# TRIM27 (Zinc finger protein RFP), Homo sapiens (entries 1 to 163 of 327)

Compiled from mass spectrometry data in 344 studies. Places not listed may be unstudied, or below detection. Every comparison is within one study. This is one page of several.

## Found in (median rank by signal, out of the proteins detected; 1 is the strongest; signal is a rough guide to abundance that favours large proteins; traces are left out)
  RCC4 cells	no. 1300 of 6300 (1 study)
  imBMEP-A cells	no. 1300 of 3500 (1 study)
  1321N1 cells	no. 2400 of 11000 (1 study)
  colorectal cancer organoids	no. 1900 of 6200 (1 study)
  RPMI-8226 cells	no. 1900 of 6200 (2 studies, 1800 to 2100)
  Flp-In T-REx 293 cells	no. 2300 of 8300 (1 study)
  mesenchymal stem cells	no. 2100 of 6300 (1 study)
  HL-60 cells	no. 2000 of 5500 (4 studies, 1500 to 3400)
  HT-1080 cells	no. 2500 of 8500 (2 studies, 2000 to 3100)
  MAST109 cells	no. 2700 of 8700 (1 study)
  Mast97 cells	no. 2700 of 8700 (1 study)
  HepG2 cells	no. 2500 of 7200 (15 studies, middle half 2300 to 3500)
  Flp-In 293 cells	no. 2700 of 7700 (1 study)
  lentoid bodies	no. 2900 of 8700 (1 study)
  HMC3 cells	no. 2900 of 8100 (2 studies, 2500 to 3200)
  OCI-AML3 cells	no. 1700 of 2900 (1 study)
  OCI-Ly1 cells	no. 2900 of 7900 (1 study)
  SaOS-2 cells	no. 2400 of 5400 (2 studies, 1700 to 3100)
  KYSE-270 cells	no. 3000 of 8300 (1 study)
  skeletal muscle fibers	no. 1900 of 3200 (1 study)
  kidney organoids	no. 2200 of 4200 (1 study)
  LM2 cells	no. 2900 of 7400 (1 study)
  HFFF2 cells (Homo sapiens with Human betaherpesvirus 5)	no. 2800 of 6800 (1 study)
  fibroblasts (Homo sapiens with Human betaherpesvirus 5)	no. 2800 of 6900 (1 study)
  KCNR cells	no. 3200 of 8700 (1 study)
  TIG-3 cells	no. 2900 of 6700 (1 study)
  OVCAR-8 cells	no. 2300 of 4400 (2 studies, 1600 to 3100)
  OE33 cells	no. 2400 of 4600 (2 studies, 2200 to 2600)
  LNCaP cells	no. 3300 of 8800 (1 study)
  HCCLM3 cells	no. 2700 of 5800 (1 study)
  NALM-6 cells	no. 3200 of 8100 (1 study)
  LPS141 cells	no. 2900 of 6600 (1 study)
  cerebral organoids	no. 3100 of 7200 (2 studies)
  iPSC-derived neurons	no. 3300 of 8100 (3 studies, 3300 to 5100)
  HFFF-TERT fibroblasts (Homo sapiens with Human betaherpesvirus 5)	no. 3200 of 7800 (1 study)
  NCI-H660 cells	no. 3600 of 9500 (1 study)
  Burkitt lymphoma tumor	no. 2600 of 4900 (1 study)
  T-REx-293 cells	no. 3100 of 7100 (2 studies, 3000 to 3200)
  soleus muscle	no. 2900 of 5800 (1 study)
  SU.86.86 cells	no. 3400 of 7900 (1 study)
  U937 cells	no. 2700 of 5200 (2 studies, 1400 to 4100)
  HSC-6 cells	no. 2200 of 3200 (1 study)
  T-ALL cells	no. 3300 of 7500 (1 study)
  SK-MEL-28 cells	no. 4000 of 11000 (1 study)
  K562 cells	no. 3200 of 7000 (14 studies, middle half 2800 to 3900)
  EBC-1 cells	no. 3300 of 7100 (1 study)
  KBM-7 cells	no. 3400 of 7500 (1 study)
  H460 cells	no. 3200 of 6500 (1 study)
  LS174T cells	no. 3100 of 6000 (1 study)
  HEK293T cells	no. 3400 of 7300 (15 studies, middle half 2800 to 4000)
  iPSC-derived macrophages	no. 3900 of 9100 (1 study)
  PLB-985 cells	no. 3100 of 5900 (1 study)
  trophectoderm-like cells	no. 3800 of 8600 (1 study)
  iPSC-derived neural cells	no. 3700 of 8300 (1 study)
  MCF7 and T47D cells	no. 3500 of 7400 (1 study)
  MEL202 R625G-DEG cells	no. 3600 of 7900 (1 study)
  A673 cells	no. 3300 of 6300 (1 study)
  neural stem cells	no. 3800 of 8400 (2 studies, 3700 to 3800)
  SK-MEL-2 cells	no. 3300 of 6600 (1 study)
  brain organoids (Homo sapiens with Oropouche virus)	no. 3000 of 5200 (1 study)
  HCT116 cells	no. 3600 of 7800 (9 studies, middle half 3200 to 4000)
  pluripotent stem cells	no. 3100 of 5600 (1 study)
  induced pluripotent stem cells	no. 3700 of 7800 (11 studies, middle half 3400 to 4100)
  22Rv1 cells	no. 3000 of 5100 (1 study)
  MelJuSo cells	no. 3400 of 6700 (1 study)
  KM12 cells	no. 3400 of 6700 (1 study)
  HepAD38 cells	no. 2800 of 4400 (1 study)
  OV231 cells	no. 3600 of 7200 (1 study)
  LS180 cells	no. 4400 of 11000 (1 study)
  HFFF2 cells	no. 3500 of 6700 (1 study)
  heart left ventricle	no. 3100 of 5500 (1 study)
  Calu-3 cells	no. 3700 of 7400 (2 studies, 3600 to 3700)
  LP-1 cells	no. 3800 of 8100 (1 study)
  cultured cancer cells	no. 3900 of 8300 (1 study)
  IMR-90 cells	no. 3700 of 7500 (1 study)
  HEK293T cells (Homo sapiens with Severe acute respiratory syndrome coronavirus 2)	no. 3100 of 5200 (1 study)
  NCI-H2030 cells	no. 3400 of 6200 (1 study)
  HMy2.C1R cells	no. 3800 of 7700 (1 study)
  SW620 cells	no. 3700 of 7200 (2 studies, 3500 to 3900)
  NCI-H929 cells	no. 4000 of 8500 (1 study)
  U-87 MG cells	no. 3900 of 7900 (2 studies, 3700 to 4100)
  Calu-3 cells (Homo sapiens with Severe acute respiratory syndrome coronavirus 2)	no. 3800 of 7400 (3 studies, 3500 to 4000)
  MM.1S cells	no. 3700 of 7000 (3 studies, 3500 to 4500)
  Jurkat cells	no. 3700 of 7000 (8 studies, middle half 3300 to 3900)
  K029A cells	no. 3600 of 6600 (1 study)
  RKO cells	no. 3700 of 7300 (3 studies, 3100 to 3800)
  HEK293 cells	no. 3700 of 7200 (23 studies, middle half 3200 to 4300)
  medulloblastoma	no. 3700 of 7200 (1 study)
  U2OS cells	no. 3900 of 7400 (7 studies, 1300 to 5500)
  RC-K8 cells	no. 4000 of 7800 (1 study)
  PANC-1 cells	no. 4000 of 7800 (3 studies, 3600 to 5100)
  JJN-3 cells	no. 4100 of 8400 (1 study)
  BE(2)-C cells	no. 3900 of 7400 (1 study)
  CD4+ T cells	no. 4000 of 7700 (2 studies, 3100 to 4800)
  HaCaT cells	no. 4100 of 8400 (3 studies, 3600 to 6100)
  D283 Med cells	no. 4400 of 9600 (1 study)
  SH-SY5Y cells	no. 4200 of 8600 (8 studies, middle half 3900 to 4900)
  MV4-11 cells	no. 3500 of 6000 (2 studies, 1600 to 5500)
  cervical squamous cell carcinoma cells	no. 3600 of 6300 (1 study)
  BT-474 cells	no. 3900 of 7300 (2 studies, 3100 to 4700)
  OPM-2 cells	no. 4100 of 8100 (1 study)
  SCaBER cells	no. 3400 of 5400 (1 study)
  HAP1 cells	no. 3900 of 7100 (9 studies, middle half 3500 to 4800)
  iPSC-derived neuronal cells	no. 4100 of 7600 (1 study)
  embryonic stem cells	no. 3900 of 7000 (2 studies, 3000 to 4800)
  MOLM-13 cells	no. 3800 of 6600 (2 studies, 2500 to 5000)
  Kasumi-1 cells	no. 3100 of 4500 (1 study)
  MCF7 cells	no. 4000 of 7300 (9 studies, middle half 3200 to 4800)
  EGI-1 cells	no. 3600 of 5800 (1 study)
  cancer cell lines	no. 3900 of 6600 (1 study)
  SW1990 cells	no. 4000 of 7000 (1 study)
  glioblastoma cells	no. 4100 of 7200 (3 studies, 3900 to 6900)
  SW480 cells	no. 4300 of 7900 (5 studies, 3400 to 5400)
  H441 cells	no. 4200 of 7700 (2 studies, 3700 to 4800)
  HCT-15 cells	no. 3500 of 5400 (1 study)
  Huh7 cells	no. 4300 of 7900 (6 studies, 2700 to 5500)
  A549 cells (Homo sapiens with Influenza A virus)	no. 4500 of 8800 (2 studies, 3000 to 6000)
  prostate cancer cells	no. 4800 of 9600 (1 study)
  HEK293 Flp-In cells	no. 4500 of 8400 (1 study)
  UT-7 cells	no. 3700 of 5900 (1 study)
  293T cells (Homo sapiens with Severe acute respiratory syndrome coronavirus 2)	no. 4300 of 7600 (1 study)
  MDA-MB-468 cells	no. 4600 of 8800 (2 studies)
  iPSC-derived endothelial cells	no. 4000 of 6700 (1 study)
  iPSC-derived midbrain progenitor cells	no. 4000 of 6700 (1 study)
  Huh7 cells (Homo sapiens with Severe acute respiratory syndrome coronavirus 2)	no. 4300 of 7600 (1 study)
  intestinal organoid monolayers	no. 3900 of 6300 (1 study)
  HUVEC-CS cells	no. 3800 of 5900 (1 study)
  iPSC-derived cardiomyocytes	no. 4500 of 8500 (2 studies, 4100 to 5000)
  MFM223 and MDA-MB-231 cells	no. 4100 of 6900 (1 study)
  colon cancer cells	no. 3900 of 6100 (1 study)
  OVCAR-3 cells	no. 4200 of 7300 (1 study)
  SK-N-BE(2) cells (Homo sapiens with Human alphaherpesvirus 3)	no. 3700 of 5600 (1 study)
  osteosarcoma cells	no. 4200 of 7100 (1 study)
  T47D cells	no. 3600 of 5300 (2 studies, 3200 to 4000)
  LM3 cells	no. 3600 of 5300 (1 study)
  293T cells	no. 4400 of 7600 (1 study)
  brain	no. 4000 of 6300 (1 study)
  SK-N-BE(2) cells	no. 3800 of 5600 (1 study)
  MIA PaCa-2 cells	no. 4200 of 7000 (3 studies, 3900 to 4500)
  gastric cancer cell lines	no. 4400 of 7500 (1 study)
  WM239A cells	no. 4300 of 7200 (1 study)
  fibroblasts	no. 4300 of 7000 (2 studies, 3600 to 5000)
  intestinal organoid monolayers (Homo sapiens with microbial community)	no. 4100 of 6300 (1 study)
  SKOV3-IP1 cells	no. 4100 of 6300 (1 study)
  tumor pericytes	no. 3800 of 5600 (1 study)
  PC-3 cells	no. 4700 of 8300 (2 studies)
  DLD-1 cells	no. 4600 of 7800 (4 studies, 1800 to 5600)
  N/TERT-1 keratinocytes	no. 4300 of 6900 (1 study)
  MEG-01 cells	no. 4400 of 7300 (2 studies, 3900 to 5000)
  iPSC-derived astrocytes	no. 4300 of 6900 (2 studies, 4200 to 4500)
  A375 cells	no. 4300 of 6800 (5 studies, 3700 to 4700)
  PEO1 cells	no. 4100 of 6300 (1 study)
  A-498 cells	no. 4500 of 7400 (1 study)
  A375R cells	no. 3900 of 5600 (1 study)
  OV81.2 cells	no. 4500 of 7200 (1 study)
  MDA-MB-231 cells	no. 4900 of 8500 (6 studies, 980 to 5900)
  induced neurons	no. 4800 of 8100 (2 studies, 3700 to 5900)
  cancer-associated fibroblasts	no. 4300 of 6400 (1 study)
  lymphoma cell lines	no. 5100 of 9100 (1 study)
  KG-1 cells	no. 4200 of 6000 (1 study)
  AsPC-1 cells	no. 4400 of 6700 (1 study)
  Caco-2 cells	no. 4600 of 7400 (1 study)
  Caco-2 cells (Homo sapiens with Severe acute respiratory syndrome coronavirus 2)	no. 4600 of 7400 (1 study)